## Protein abundance in swimming Crithidia fasciculata Cf-C1 cells (rows 1–245 of 3935)

Crithidia fasciculata is a trypanosomatid parasite of mosquitoes that completes its life cycle in a single insect host, and it is widely used as a model for kinetoplastids such as Trypanosoma and Leishmania. In culture it exists as a motile, swimming form with a long flagellum. Here whole-cell lysates of log-phase swimming cells of strain Cf-C1 were analysed. The cells were grown in brain heart infusion medium with hemin in a rocking culture.

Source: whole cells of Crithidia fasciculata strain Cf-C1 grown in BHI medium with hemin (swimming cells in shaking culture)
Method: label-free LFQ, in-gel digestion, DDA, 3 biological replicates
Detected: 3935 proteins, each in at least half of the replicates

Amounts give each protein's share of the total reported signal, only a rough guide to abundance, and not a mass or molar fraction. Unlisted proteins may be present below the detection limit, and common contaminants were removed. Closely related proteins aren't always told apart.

CFAC1_090006400 (elongation factor 1-alpha); 1.7%
CFAC1_140025500 (alpha tubulin); 1.4%
CFAC1_170006500 (beta tubulin); 1.3%
CFAC1_300044800 (heat shock 70-related protein 1, mitochondrial precursor, putative); 1.3%
CFAC1_260054400 (glyceraldehyde 3-phosphate dehydrogenase, glycosomal); 1%
CFAC1_070016700 (pyruvate phosphate dikinase, putative); 0.96%
CFAC1_160031400 (Catalase/Catalase-related immune-responsive, putative); 0.91%
CFAC1_110024200 (enolase); 0.9%
CFAC1_170014500 (Aldo/keto reductase family, putative); 0.88%
CFAC1_250008600 (elongation factor 2); 0.82%
CFAC1_250021700 (fructose-1,6-bisphosphate aldolase); 0.78%
CFAC1_220020200 (aldehyde dehydrogenase, mitochondrial precursor); 0.67%
CFAC1_260048800 (heat shock 70-related protein 1, mitochondrial precursor, putative); 0.66%
CFAC1_140015100 (citrate synthase, putative); 0.65%
CFAC1_020011900 (ATPase alpha subunit); 0.63%
CFAC1_240043600 (tryparedoxin peroxidase); 0.58%
CFAC1_060007700 (delta-1-pyrroline-5-carboxylate dehydrogenase, putative); 0.57%
CFAC1_290062200 (acetyl-CoA C-acetyltransferase, putative); 0.53%
CFAC1_190043400 (nucleoside diphosphate kinase b); 0.53%
CFAC1_280012000 (heat shock protein 83); 0.53%
CFAC1_210036100 (glycosomal phosphoenolpyruvate carboxykinase, putative); 0.52%
CFAC1_150011700 (NADP-dependent alcohol dehydrogenase, putative); 0.52%
CFAC1_260008500 (hexokinase, putative); 0.51%
CFAC1_220020700 (ATPase beta subunit, putative); 0.49%
CFAC1_140013000 (aconitase, putative); 0.49%
CFAC1_020022000 (Amidinotransferase, putative); 0.49%
CFAC1_010016000 (NADH:flavin oxidoreductase/NADH oxidase, putative); 0.48%
CFAC1_230027800 (succinyl-coA:3-ketoacid-coenzyme A transferase, mitochondrial precursor, putative); 0.47%
CFAC1_250031100 (chaperonin HSP60, mitochondrial precursor, putative); 0.46%
CFAC1_290070200 (Thiamine pyrophosphate enzyme, N-terminal TPP binding domain/Thiamine pyrophosphate enzyme, central domain/Thiamine pyro); 0.46%
CFAC1_160015800 (voltage-dependent anion-selective channel, putative); 0.43%
CFAC1_220012300 (RNA-binding protein, putative, UPB2); 0.42%
CFAC1_190018400 (Mannitol dehydrogenase Rossmann domain/Mannitol dehydrogenase C-terminal domain containing protein, putative); 0.42%
CFAC1_260034600 (Glycosyl hydrolase family 3 N terminal domain/Glycosyl hydrolase family 3 C-terminal domain/Fibronectin type III-like do); 0.42%
CFAC1_280043500 (S-adenosylhomocysteine hydrolase); 0.42%
CFAC1_170008600 (ADP,ATP carrier protein 1, mitochondrial precursor, putative); 0.39%
CFAC1_240042700 (glutamate dehydrogenase); 0.39%
CFAC1_210016800 (malic enzyme, putative); 0.38%
CFAC1_200032500 (60S ribosomal protein L13, putative); 0.38%
CFAC1_200033000 (ATP-dependent phosphofructokinase); 0.37%
CFAC1_180021300 (Fructose-bisphosphate aldolase class-I, putative); 0.37%
CFAC1_290029100 (malate dehydrogenase); 0.36%
CFAC1_180007000 (phosphoglycerate kinase B, cytosolic); 0.36%
CFAC1_240033900 (aspartate aminotransferase, putative); 0.36%
CFAC1_220041200 (40S ribosomal protein S4, putative); 0.35%
CFAC1_200017500 (ribosomal protein L1a, putative); 0.35%
CFAC1_250051700 (3-hydroxy-3-methylglutaryl-CoA synthase, putative); 0.34%
CFAC1_240035400 (aldose 1-epimerase-like protein); 0.33%
CFAC1_300064900 (40S ribosomal protein S6, putative); 0.33%
CFAC1_220046700 (5-methyltetrahydropteroyltriglutamate-homocysteine S-methyltransferase); 0.33%
CFAC1_130019900 (Globin/Oxidoreductase FAD-binding domain/Oxidoreductase NAD-binding domain containing protein, putative); 0.32%
CFAC1_070011200 (argonaute like protein (pseudogene)); 0.32%
CFAC1_250035100 (tyrosine aminotransferase); 0.31%
CFAC1_300083800 (6-phosphogluconate dehydrogenase, decarboxylating, putative); 0.31%
CFAC1_150018100 (3-ketoacyl-CoA thiolase, putative); 0.31%
CFAC1_290058300 (ribosomal protein L3, putative); 0.3%
CFAC1_300076700 (galactokinase-like protein); 0.3%
CFAC1_040009000 (isocitrate dehydrogenase); 0.3%
CFAC1_110017800 (small myristoylated protein-3, putative); 0.29%
CFAC1_170006900 (histone H2B); 0.29%
CFAC1_050014000 (eukaryotic initiation factor 4a, putative); 0.29%
CFAC1_260016200 (mitochondrial processing peptidase, beta subunit, putative); 0.29%
CFAC1_300063400 (60S ribosomal protein L5, putative); 0.29%
CFAC1_150018300 (acetyl-CoA synthetase, putative); 0.28%
CFAC1_250051200 (transketolase); 0.27%
CFAC1_030022500 (actin); 0.27%
CFAC1_290038100 (translation elongation factor 1-beta, putative); 0.27%
CFAC1_280018300 (40S ribosomal protein S3, putative); 0.26%
CFAC1_240035600 (Aldose 1-epimerase, putative); 0.26%
CFAC1_240030100 (40S ribosomal protein S3A, putative); 0.26%
CFAC1_010010400 (alcohol dehydrogenase, putative); 0.26%
CFAC1_280057500 (40S ribosomal protein SA, putative); 0.26%
CFAC1_300021300 (heat shock 70-related protein 1, mitochondrial precursor, putative); 0.25%
CFAC1_170030200 (ribosomal protein S11 homolog); 0.25%
CFAC1_300017600 (ribosomal protein S20, putative); 0.25%
CFAC1_300054400 (dihydrolipoamide dehydrogenase, putative); 0.25%
CFAC1_010013900 (cytochrome c oxidase subunit IV); 0.24%
CFAC1_260058700 (60S ribosomal protein L9, putative); 0.24%
CFAC1_250017200 (40S ribosomal protein S18, putative); 0.24%
CFAC1_020024000 (hypothetical protein, conserved); 0.24%
CFAC1_280016300 (60S ribosomal protein L6, putative); 0.24%
CFAC1_290005300 (Protein of unknown function (DUF1498), putative); 0.24%
CFAC1_290007300 (60S ribosomal protein L7, putative); 0.23%
CFAC1_290057500 (40S ribosomal protein S19 protein, putative); 0.23%
CFAC1_300087400 (Gim5A protein, putative); 0.23%
CFAC1_120015600 (transaldolase, putative); 0.23%
CFAC1_140023300 (pyruvate dehydrogenase E1 component alpha subunit, putative); 0.23%
CFAC1_240025800 (pyruvate kinase); 0.23%
CFAC1_160025700 (Alcohol dehydrogenase GroES-like domain/Zinc-binding dehydrogenase, putative); 0.23%
CFAC1_200018500 (tryparedoxin 1, putative); 0.22%
CFAC1_040018700 (nucleoside phosphorylase-like protein); 0.22%
CFAC1_010012400 (glucose-6-phosphate isomerase); 0.22%
CFAC1_280079800 (protein disulfide isomerase); 0.22%
CFAC1_080012700 (60S ribosomal protein L7a, putative); 0.22%
CFAC1_230011300 (succinyl-CoA synthetase alpha subunit, putative); 0.22%
CFAC1_280066400 (flagellum targeting protein kharon1, putative); 0.22%
CFAC1_300088500 (60S ribosomal protein L23, putative); 0.22%
CFAC1_290055300 (Alba, putative); 0.22%
CFAC1_190029800 (iron superoxide dismutase, putative); 0.22%
CFAC1_250020900 (40S ribosomal protein S9, putative); 0.22%
CFAC1_300048600 (60S ribosomal protein L2, putative); 0.22%
CFAC1_300058900 (arginase); 0.21%
CFAC1_260015400 (histone H4); 0.21%
CFAC1_170025800 (calpain-like cysteine peptidase, putative); 0.21%
CFAC1_300044500 (receptor for activated C kinase 1); 0.21%
CFAC1_260014400 (short chain dehydrogenase, putative); 0.21%
CFAC1_270025600 (vacuolar-type proton translocating pyrophosphatase 1, putative); 0.21%
CFAC1_050018200 (elongation factor-1 gamma); 0.21%
CFAC1_270066000 (acetyl-CoA carboxylase, putative); 0.21%
CFAC1_260060800 (S-adenosylmethionine synthetase); 0.2%
CFAC1_140027800 (Inosine-uridine preferring nucleoside hydrolase, putative); 0.2%
CFAC1_050009500 (ribosomal protein S7, putative); 0.2%
CFAC1_160021000 (microtubule-associated protein, putative); 0.2%
CFAC1_220015400 (eukaryotic initiation factor 5a, putative); 0.2%
CFAC1_280009700 (thiol-dependent reductase 1); 0.2%
CFAC1_280031500 (succinyl-CoA ligase); 0.2%
CFAC1_300095700 (mitochondrial phosphate transporter, putative); 0.2%
CFAC1_030019300 (60S ribosomal protein L10, putative); 0.2%
CFAC1_290062000 (Alpha-keto-acid decarboxylase, putative); 0.19%
CFAC1_200024700 (histone H2A, putative); 0.19%
CFAC1_250035000 (tyrosine aminotransferase); 0.19%
CFAC1_240029600 (ATP-dependent DEAD-box RNA helicase, putative); 0.19%
CFAC1_250051400 (40S ribosomal protein S8, putative); 0.19%
CFAC1_220029900 (carboxypeptidase, putative); 0.19%
CFAC1_300088300 (60S ribosomal protein L27A/L29, putative); 0.19%
CFAC1_140023200 (heat shock protein 110, putative); 0.19%
CFAC1_190040700 (ribosomal protein L27, putative); 0.19%
CFAC1_300041400 (acyl-CoA dehydrogenase, putative); 0.19%
CFAC1_130027700 (ATP synthase F1 subunit gamma protein, putative); 0.19%
CFAC1_190010100 (ATP-dependent RNA helicase, putative); 0.18%
CFAC1_120011100 (fucose kinase, putative); 0.18%
CFAC1_070012000 (aminopeptidase, putative); 0.18%
CFAC1_260059100 (PAS-domain containing phosphoglycerate kinase, putative); 0.18%
CFAC1_290005400 (carboxypeptidase, putative); 0.18%
CFAC1_240031500 (60S ribosomal protein L18a, putative); 0.18%
CFAC1_050016100 (oligopeptidase b); 0.18%
CFAC1_060019400 (ribonucleoprotein p18, mitochondrial precursor, putative); 0.18%
CFAC1_050005600 (carboxylase, putative); 0.18%
CFAC1_210017800 (triosephosphate isomerase); 0.17%
CFAC1_290067200 (vacuolar ATP synthase catalytic subunit A, putative); 0.17%
CFAC1_280046800 (oxidoreductase, putative); 0.17%
CFAC1_170015400 (glycosomal malate dehydrogenase); 0.17%
CFAC1_150008200 (endoribonuclease L-PSP (pb5), putative); 0.17%
CFAC1_300065900 (alpha glucosidase II subunit, putative); 0.17%
CFAC1_280035400 (14-3-3 protein-like protein); 0.17%
CFAC1_300082700 (cystathione gamma lyase, putative); 0.17%
CFAC1_300092500 (poly(A)-binding protein 2); 0.17%
CFAC1_260016450 (threonyl-tRNA synthetase, putative); 0.17%
CFAC1_290053700 (ribosomal protein l35a, putative); 0.17%
CFAC1_290070100 (Thiamine pyrophosphate enzyme, N-terminal TPP binding domain/Thiamine pyrophosphate enzyme, central domain/Thiamine pyro); 0.16%
CFAC1_270044900 (peptidase m20/m25/m40 family-like protein); 0.16%
CFAC1_290016500 (40S ribosomal protein S16, putative); 0.16%
CFAC1_230036100 (60S acidic ribosomal subunit protein, putative); 0.16%
CFAC1_140024900 (P-type H+-ATPase, putative); 0.16%
CFAC1_290038300 (60S ribosomal protein L13a, putative); 0.16%
CFAC1_240049400 (pfkB family carbohydrate kinase, putative); 0.16%
CFAC1_250040100 (dihydrolipoamide acetyltransferase precursor, putative); 0.16%
CFAC1_260023100 (aspartyl-tRNA synthetase, putative); 0.16%
CFAC1_290034800 (enoyl-); 0.15%
CFAC1_230015900 (pyruvate dehydrogenase E1 beta subunit, putative); 0.15%
CFAC1_290012100 (10 kDa heat shock protein, putative); 0.15%
CFAC1_290028300 (glucose-6-phosphate 1-dehydrogenase, putative); 0.15%
CFAC1_260047000 (hypothetical protein, conserved); 0.15%
CFAC1_130024400 (LETM1-like protein, putative); 0.15%
CFAC1_180023400 (60S ribosomal protein L23a, putative); 0.15%
CFAC1_300040600 (vacuolar ATP synthase subunit b, putative); 0.14%
CFAC1_240043000 (tryparedoxin peroxidase); 0.14%
CFAC1_280065700 (Nitroreductase family, putative); 0.14%
CFAC1_190014100 (RNA binding protein, putative); 0.14%
CFAC1_250026500 (clathrin heavy chain, putative); 0.14%
CFAC1_300070700 (RNA-binding protein, putative); 0.14%
CFAC1_220034100 (40S ribosomal protein S12, putative); 0.14%
CFAC1_240023800 (alanyl-tRNA synthetase, putative); 0.14%
CFAC1_240024100 (60S ribosomal protein L14, putative); 0.14%
CFAC1_240035500 (aldose 1-epimerase-like protein); 0.14%
CFAC1_280041700 (60S ribosomal protein L10a, putative); 0.14%
CFAC1_270050200 (prostaglandin f2-alpha synthase/D-arabinose dehydrogenase); 0.14%
CFAC1_210026700 (peptidyl dipeptidase, putative); 0.14%
CFAC1_200032900 (ATP-dependent phosphofructokinase); 0.14%
CFAC1_300016700 (40S ribosomal protein S14); 0.14%
CFAC1_130009500 (14-3-3 protein, putative); 0.14%
CFAC1_280076400 (2,3-bisphosphoglycerate-independent phosphoglycerate mutase); 0.13%
CFAC1_230030500 (carboxypeptidase, putative); 0.13%
CFAC1_040008000 (Nucleolar protein 56, putative); 0.13%
CFAC1_300010900 (propionyl-coa carboxylase beta chain, putative); 0.13%
CFAC1_230012700 (2,4-dihydroxyhept-2-ene-1,7-dioic acid aldolase, putative); 0.13%
CFAC1_070016200 (40S ribosomal protein S5); 0.13%
CFAC1_090007400 (peptidase T, putative, metallo-peptidase, ClanMH, family M20B); 0.13%
CFAC1_290029800 (Domain of unknown function (DUF1935), putative); 0.13%
CFAC1_250030300 (phosphomannomutase, putative); 0.13%
CFAC1_270033500 (thiolase protein-like protein); 0.13%
CFAC1_280050400 (60S ribosomal protein L18, putative); 0.13%
CFAC1_230037100 (KH domain containing protein, putative); 0.13%
CFAC1_140021500 (bifunctional aminoacyl-tRNA synthetase, putative); 0.12%
CFAC1_200031100 (enoyl-CoA hydratase/isomerase-like protein); 0.12%
CFAC1_300087100 (Galactokinase galactose-binding signature/GHMP kinases N terminal domain/GHMP kinases C terminal, putative); 0.12%
CFAC1_240037800 (NADH-dependent fumarate reductase-like protein); 0.12%
CFAC1_040010900 (dihydroxyacetone kinase 1-like protein); 0.12%
CFAC1_180027200 (acyl-coenzyme a dehydrogenase, putative); 0.12%
CFAC1_230028300 (heat shock protein, putative); 0.12%
CFAC1_140015900 (Elongation factor Tu, mitochondrial, putative); 0.12%
CFAC1_250019700 (short chain 3-hydroxyacyl-CoA dehydrogenase, putative); 0.12%
CFAC1_060008000 (long-chain-fatty-acid-CoA ligase, putative); 0.12%
CFAC1_290067000 (60S ribosomal protein L21, putative); 0.12%
CFAC1_280060600 (NADH dehydrogenase, putative); 0.12%
CFAC1_300019100 (electron-transfer-flavoprotein, alpha polypeptide, putative); 0.12%
CFAC1_300039800 (serine hydroxymethyltranferase (SHMT-S)); 0.12%
CFAC1_300040500 (2-oxoglutarate dehydrogenase, E2 component, dihydrolipoamide succinyltransferase, putative); 0.12%
CFAC1_110025900 (serine hydroxymethyltranferase (SHMT-S)); 0.12%
CFAC1_120025300 (paraflagellar rod protein 2C); 0.12%
CFAC1_080006200 (acetylornithine deacetylase (ArgE), putative); 0.12%
CFAC1_250027900 (aldehyde dehydrogenase, putative); 0.11%
CFAC1_300066300 (Glycosyl hydrolase family 3 N terminal domain/Glycosyl hydrolase family 3 C-terminal domain containing protein, putative); 0.11%
CFAC1_220017800 (cyclophilin a); 0.11%
CFAC1_110008200 (Thioredoxin-like, putative); 0.11%
CFAC1_270024400 (N-acyl-L-amino acid amidohydrolase, putative); 0.11%
CFAC1_240006300 (60S ribosomal protein L11 (L5, L16)); 0.11%
CFAC1_180029500 (deoxyribose-phosphate aldolase, putative); 0.11%
CFAC1_030010600 (beta-fructofuranosidase-like protein); 0.11%
CFAC1_020010000 (trypanothione reductase); 0.11%
CFAC1_230015300 (enoyl-CoA reductase, putative); 0.11%
CFAC1_300063900 (60S ribosomal protein L36, putative); 0.11%
CFAC1_220028600 (WD domain, G-beta repeat, putative); 0.11%
CFAC1_300042100 (40S ribosomal protein S17, putative); 0.11%
CFAC1_120014000 (histone H3); 0.11%
CFAC1_250050700 (3-oxoacyl-(acyl-carrier protein) reductase, putative); 0.11%
CFAC1_280041500 (60S ribosomal protein L34, putative); 0.11%
CFAC1_290032600 (ribosomal protein S25); 0.11%
CFAC1_080014000 (electron transfer flavoprotein-ubiquinone oxidoreductase, putative); 0.11%
CFAC1_300046100 (glutamate dehydrogenase, putative); 0.1%
CFAC1_280077600 (ATP synthase delta (OSCP) subunit, putative); 0.1%
CFAC1_150010300 (argininosuccinate synthase, putative); 0.1%
CFAC1_290020900 (amidohydrolase, putative); 0.1%
CFAC1_270064100 (KH domain/Domain of unknown function (DUF1771)/Smr domain containing protein, putative); 0.1%
CFAC1_180021600 (60S ribosomal protein L19, putative); 0.1%
CFAC1_250017800 (40S ribosomal protein S10, putative); 0.1%
CFAC1_230044100 (ras-related protein RAB1A, putative); 0.1%
CFAC1_290014400 (aspartate--ammonia ligase, putative); 0.1%
CFAC1_220015600 (protein phosphatase, putative); 0.1%
CFAC1_130006100 (seryl-tRNA synthetase, putative); 0.1%
CFAC1_030009200 (GRAM domain containing protein, putative); 0.1%
CFAC1_300019200 (long-chain-fatty-acid-CoA ligase, putative); 0.1%
CFAC1_160015700 (voltage-dependent anion-selective channel, putative); 0.1%
CFAC1_300081300 (ATP-dependent RNA helicase, putative); 0.1%
CFAC1_060020000 (lysyl-tRNA synthetase, putative); 0.1%

Translation elongation factors, tubulins and chaperones head the list, alongside many glycolytic and glycosomal enzymes such as glyceraldehyde 3-phosphate dehydrogenase, hexokinase, aldolase and phosphoenolpyruvate carboxykinase. Mitochondrial proteins, including ATP synthase subunits, citrate synthase, aconitase and the voltage-dependent anion channel, are also prominent. The GP63 surface protease sits near the bottom of the ranking.